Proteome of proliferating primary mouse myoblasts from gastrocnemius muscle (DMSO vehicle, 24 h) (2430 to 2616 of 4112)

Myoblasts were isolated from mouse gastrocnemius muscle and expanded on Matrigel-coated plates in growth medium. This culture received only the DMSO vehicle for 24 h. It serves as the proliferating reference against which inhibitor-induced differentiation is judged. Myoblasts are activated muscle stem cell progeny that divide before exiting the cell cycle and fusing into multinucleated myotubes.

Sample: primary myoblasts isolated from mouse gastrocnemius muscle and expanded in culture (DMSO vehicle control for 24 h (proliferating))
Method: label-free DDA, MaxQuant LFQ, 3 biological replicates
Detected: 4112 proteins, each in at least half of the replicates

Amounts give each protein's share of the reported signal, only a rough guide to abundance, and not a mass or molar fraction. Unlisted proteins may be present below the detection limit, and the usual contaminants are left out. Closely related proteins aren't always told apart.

rank,gene,name,share (ppm),seen in
2430,Hspa4l,Heat shock 70 kDa protein 4L,22,3/3
2431,Dnajc25,DnaJ homolog subfamily C member 25,22,3/3
2432,Rbm27,RNA-binding protein 27,22,3/3
2433,Slc25a20,Mitochondrial carnitine/acylcarnitine carrier protein,22,3/3
2434,Atp6v1c1,V-type proton ATPase subunit C 1,22,3/3
2435,Tsr1,Pre-rRNA-processing protein TSR1 homolog,22,3/3
2436,Samhd1,Deoxynucleoside triphosphate triphosphohydrolase SAMHD1,22,3/3
2437,Pcbp4,Poly(rC)-binding protein 4,22,3/3
2438,Dbt,"Lipoamide acyltransferase component of branched-chain alpha-keto acid dehydrogenase complex, mitochondrial",22,3/3
2439,Usp19,Ubiquitin carboxyl-terminal hydrolase 19,22,3/3
2440,Pacsin3,Protein kinase C and casein kinase II substrate protein 3,22,3/3
2441,Sec61g,Protein transport protein Sec61 subunit gamma,22,3/3
2442,Aco1,Cytoplasmic aconitate hydratase,22,3/3
2443,Mob1a/Mob1b,MOB kinase activator 1A,22,3/3
2444,Ptgfrn,Prostaglandin F2 receptor negative regulator,22,3/3
2445,Ankrd17,Ankyrin repeat domain-containing protein 17,22,3/3
2446,Ddx41,Probable ATP-dependent RNA helicase DDX41,22,3/3
2447,Tmx2,Thioredoxin-related transmembrane protein 2,22,3/3
2448,Tmcc3,Transmembrane and coiled-coil domain protein 3,22,3/3
2449,Impa1,Inositol monophosphatase 1,22,3/3
2450,Pafah1b2,Platelet-activating factor acetylhydrolase IB subunit alpha2,22,3/3
2451,Safb2,Scaffold attachment factor B2,22,3/3
2452,Plpbp,Pyridoxal phosphate homeostasis protein,22,3/3
2453,Obscn,Obscurin,22,3/3
2454,Pdlim3,PDZ and LIM domain protein 3,22,3/3
2455,Loxl3,Lysyl oxidase homolog 3,22,3/3
2456,Rbms1/Rbms3,"RNA-binding motif, single-stranded-interacting protein 1",22,3/3
2457,Dpy19l1,Protein C-mannosyl-transferase DPY19L1,22,3/3
2458,Rnf20,E3 ubiquitin-protein ligase BRE1A,22,3/3
2459,Sync,Syncoilin,22,2/3
2460,Ecm1,Extracellular matrix protein 1,22,3/3
2461,Tmem41b,Transmembrane protein 41B,22,3/3
2462,Tmem126a,Transmembrane protein 126A,22,3/3
2463,Rps19bp1,Active regulator of SIRT1,22,3/3
2464,Rap1gds1,Rap1 GTPase-GDP dissociation stimulator 1,21,3/3
2465,Bak1,Bcl-2 homologous antagonist/killer,21,3/3
2466,Pinx1,PIN2/TERF1-interacting telomerase inhibitor 1,21,3/3
2467,Pnp,Purine nucleoside phosphorylase,21,3/3
2468,Col1a2,Collagen alpha-2(I) chain,21,3/3
2469,Retreg1,Reticulophagy regulator 1,21,3/3
2470,Src,Proto-oncogene tyrosine-protein kinase Src,21,3/3
2471,Rbm12,RNA-binding protein 12,21,3/3
2472,Rrp15,RRP15-like protein,21,3/3
2473,Mrps21,Small ribosomal subunit protein bS21m,21,3/3
2474,Xpnpep3,Xaa-Pro aminopeptidase 3,21,3/3
2475,Cops8,COP9 signalosome complex subunit 8,21,3/3
2476,Tmem119,Transmembrane protein 119,21,3/3
2477,Adk,Adenosine kinase,21,3/3
2478,Tnni2,"Troponin I, fast skeletal muscle",21,3/3
2479,Dlg1,Disks large homolog 1,21,3/3
2480,Rap2c/Rap2a,Ras-related protein Rap-2c,21,3/3
2481,Tmem120a,Transmembrane protein 120A,21,3/3
2482,Gtf3c4,General transcription factor 3C polypeptide 4,21,3/3
2483,Micu2,"Calcium uptake protein 2, mitochondrial",21,3/3
2484,Tm9sf1,Transmembrane 9 superfamily member 1,21,3/3
2485,Lpgat1,Acyl-CoA:lysophosphatidylglycerol acyltransferase 1,21,3/3
2486,Tamm41,"Phosphatidate cytidylyltransferase, mitochondrial",21,3/3
2487,Armcx2,Armadillo repeat-containing X-linked protein 2,21,3/3
2488,Blvrb,Flavin reductase (NADPH),21,3/3
2489,Emc4,ER membrane protein complex subunit 4,21,3/3
2490,Rnmt,mRNA cap guanine-N(7) methyltransferase,21,3/3
2491,Cc2d1a,Coiled-coil and C2 domain-containing protein 1A,21,3/3
2492,Ddx31,ATP-dependent DNA helicase DDX31,21,3/3
2493,Minpp1,Multiple inositol polyphosphate phosphatase 1,21,3/3
2494,Atl2,Atlastin-2,21,3/3
2495,Dhcr7,7-dehydrocholesterol reductase,21,3/3
2496,Gja1,Gap junction alpha-1 protein,21,3/3
2497,Vmp1,Vacuole membrane protein 1,21,3/3
2498,Blmh,Bleomycin hydrolase,21,3/3
2499,Cthrc1,Collagen triple helix repeat-containing protein 1,21,3/3
2500,Lyrm4,LYR motif-containing protein 4,21,3/3
2501,Mrrf,"Ribosome-recycling factor, mitochondrial",21,3/3
2502,Ube2g2,Ubiquitin-conjugating enzyme E2 G2,20,3/3
2503,Mad2l1,Mitotic spindle assembly checkpoint protein MAD2A,20,3/3
2504,Pef1,Peflin,20,3/3
2505,Setd1a,Histone-lysine N-methyltransferase SETD1A,20,3/3
2506,Ppp5c,Serine/threonine-protein phosphatase 5,20,3/3
2507,Cactin,Splicing factor Cactin,20,3/3
2508,Cmpk1,UMP-CMP kinase,20,3/3
2509,Pigk,GPI-anchor transamidase,20,3/3
2510,Gbf1,Golgi-specific brefeldin A-resistance guanine nucleotide exchange factor 1,20,3/3
2511,Prpsap1,Phosphoribosyl pyrophosphate synthase-associated protein 1,20,3/3
2512,Tspan31,Tetraspanin-31,20,3/3
2513,Hexim1,Protein HEXIM1,20,3/3
2514,Ddx19a,ATP-dependent RNA helicase DDX19A,20,3/3
2515,Lemd3,Inner nuclear membrane protein Man1,20,3/3
2516,Cox7b,"Cytochrome c oxidase subunit 7B, mitochondrial",20,2/3
2517,Scaf4,SR-related and CTD-associated factor 4,20,3/3
2518,Mob4,MOB-like protein phocein,20,3/3
2519,Mrpl32,Large ribosomal subunit protein bL32m,20,3/3
2520,Exosc3,Exosome complex component RRP40,20,3/3
2521,Xpnpep1,Xaa-Pro aminopeptidase 1,20,3/3
2522,Lclat1,Lysocardiolipin acyltransferase 1,20,3/3
2523,Suz12,Polycomb protein Suz12,20,3/3
2524,Znf512,Zinc finger protein 512,20,3/3
2525,Clcc1,Chloride channel CLIC-like protein 1,20,3/3
2526,Gpaa1,GPI-anchor transamidase component GPAA1,20,3/3
2527,Nepro,Nucleolus and neural progenitor protein,20,3/3
2528,Rap1a,Ras-related protein Rap-1A,20,3/3
2529,Uxs1,UDP-glucuronic acid decarboxylase 1,20,3/3
2530,Fcf1,rRNA-processing protein FCF1 homolog,20,3/3
2531,Ap2s1,AP-2 complex subunit sigma,20,3/3
2532,Vwa8,von Willebrand factor A domain-containing protein 8,20,3/3
2533,Cpped1,Serine/threonine-protein phosphatase CPPED1,20,3/3
2534,Ints7,Integrator complex subunit 7,20,3/3
2535,Ppp4c,Serine/threonine-protein phosphatase 4 catalytic subunit,20,3/3
2536,Pdlim4,PDZ and LIM domain protein 4,20,3/3
2537,Tox4,TOX high mobility group box family member 4,20,3/3
2538,Lsm14a,Protein LSM14 homolog A,20,3/3
2539,Tnc,Tenascin,20,3/3
2540,Mdc1,Mediator of DNA damage checkpoint protein 1,20,3/3
2541,Cdkn1a,Cyclin-dependent kinase inhibitor 1,20,3/3
2542,Znf568,Zinc finger protein 568,20,3/3
2543,Ehmt1,Histone-lysine N-methyltransferase EHMT1,20,3/3
2544,Gba1,Lysosomal acid glucosylceramidase,19,3/3
2545,Isg20l2,Interferon-stimulated 20 kDa exonuclease-like 2,19,3/3
2546,Ccdc124,Coiled-coil domain-containing protein 124,19,3/3
2547,Pepd,Xaa-Pro dipeptidase,19,3/3
2548,Arhgap22,Rho GTPase-activating protein 22,19,3/3
2549,Pfdn1,Prefoldin subunit 1,19,3/3
2550,Trub2,"Pseudouridylate synthase TRUB2, mitochondrial",19,3/3
2551,Lmo7,LIM domain only 7,19,3/3
2552,Fdft1,Squalene synthase,19,3/3
2553,Cbr1,Carbonyl reductase [NADPH] 1,19,3/3
2554,Stx18,Syntaxin-18,19,3/3
2555,Lpcat1,Lysophosphatidylcholine acyltransferase 1,19,3/3
2556,Sar1a,Small COPII coat GTPase SAR1A,19,3/3
2557,Nsd2,Histone-lysine N-methyltransferase NSD2,19,3/3
2558,Ppp1r7,Protein phosphatase 1 regulatory subunit 7,19,3/3
2559,Cep170,Centrosomal protein of 170 kDa,19,3/3
2560,Ears2,"Nondiscriminating glutamyl-tRNA synthetase EARS2, mitochondrial",19,3/3
2561,Smndc1,Survival of motor neuron-related-splicing factor 30,19,3/3
2562,Psme2,Proteasome activator complex subunit 2,19,3/3
2563,Mxra8,Matrix remodeling-associated protein 8,19,3/3
2564,Myom2,Myomesin 2,19,3/3
2565,Dynlt1,Dynein light chain Tctex-type 1,19,3/3
2566,Tmem106b,Transmembrane protein 106B,19,3/3
2567,Lars2,"Probable leucine--tRNA ligase, mitochondrial",19,3/3
2568,Uba3,NEDD8-activating enzyme E1 catalytic subunit,19,3/3
2569,Rock2,Rho-associated protein kinase 2,19,3/3
2570,Inppl1,"Phosphatidylinositol 3,4,5-trisphosphate 5-phosphatase 2",19,3/3
2571,Rab8b,Ras-related protein Rab-8B,19,3/3
2572,Spats2,Spermatogenesis-associated serine-rich protein 2,19,3/3
2573,Mpp1,55 kDa erythrocyte membrane protein,19,3/3
2574,Itsn2,Intersectin-2,19,3/3
2575,Arpp19,cAMP-regulated phosphoprotein 19,19,3/3
2576,Pin1,Peptidyl-prolyl cis-trans isomerase NIMA-interacting 1,19,3/3
2577,Mrps33,Small ribosomal subunit protein mS33,19,3/3
2578,Pus7,Pseudouridylate synthase 7 homolog,19,3/3
2579,Map1lc3b/Map1lc3a,Microtubule-associated protein 1 light chain 3 beta,19,3/3
2580,Tbc1d31,TBC1 domain family member 31,19,3/3
2581,Mapk3,Mitogen-activated protein kinase 3,19,3/3
2582,Poglut3,Protein O-glucosyltransferase 3,19,3/3
2583,Mrpl18,Large ribosomal subunit protein uL18m,19,3/3
2584,Bpnt2,"Golgi-resident adenosine 3',5'-bisphosphate 3'-phosphatase",19,3/3
2585,Timm17a,Mitochondrial import inner membrane translocase subunit Tim17-A,19,3/3
2586,Ctc1,CST complex subunit CTC1,19,3/3
2587,Oxnad1,Oxidoreductase NAD-binding domain-containing protein 1,19,3/3
2588,Arhgef40,Rho guanine nucleotide exchange factor 40,19,3/3
2589,Fgfr4,Fibroblast growth factor receptor 4,19,3/3
2590,Tns1,Tensin-1,18,3/3
2591,Srcap,Snf2-related CREBBP activator protein,18,3/3
2592,Pdk3,"[Pyruvate dehydrogenase (acetyl-transferring)] kinase isozyme 3, mitochondrial",18,3/3
2593,Tmem201,Transmembrane protein 201,18,3/3
2594,Grb10,Growth factor receptor-bound protein 10,18,3/3
2595,Pdcl3,Phosducin-like protein 3,18,3/3
2596,Ehbp1l1,EH domain-binding protein 1-like protein 1,18,3/3
2597,B2m,Beta-2-microglobulin,18,3/3
2598,Myo1e,Unconventional myosin-Ie,18,3/3
2599,Prkar2a,cAMP-dependent protein kinase type II-alpha regulatory subunit,18,3/3
2600,Rasa4,Ras GTPase-activating protein 4,18,3/3
2601,Isoc2a,Isochorismatase domain-containing protein 2A,18,3/3
2602,Afap1,Actin filament-associated protein 1,18,3/3
2603,Arf6,ADP-ribosylation factor 6,18,3/3
2604,Kifc1,Kinesin-like protein KIFC1,18,3/3
2605,Nipbl,Nipped-B-like protein,18,3/3
2606,Cers5,Ceramide synthase 5,18,3/3
2607,Ints6,Integrator complex subunit 6,18,3/3
2608,Ndufa3,NADH dehydrogenase [ubiquinone] 1 alpha subcomplex subunit 3,18,3/3
2609,Fkbp5,Peptidyl-prolyl cis-trans isomerase FKBP5,18,3/3
2610,Atp6v1f,V-type proton ATPase subunit F,18,3/3
2611,Man2a2,Alpha-mannosidase 2x,18,3/3
2612,Pym1,Partner of Y14 and mago,18,3/3
2613,Ccdc134,Coiled-coil domain-containing protein 134,18,3/3
2614,Rdh13,Retinol dehydrogenase 13,18,3/3
2615,Ca3,Carbonic anhydrase 3,18,3/3
2616,Znf280c,Zinc finger protein 280C,18,3/3